**20-Hydroxyecdysone**

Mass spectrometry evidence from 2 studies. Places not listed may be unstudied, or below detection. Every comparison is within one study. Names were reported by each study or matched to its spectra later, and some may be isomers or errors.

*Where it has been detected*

  feces (Homo sapiens); 1 study
  edible part (Spinacia oleracea); 1 study

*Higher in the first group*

  vegan diet vs omnivore diet, in stool of healthy adult volunteers: 19-fold (n=8)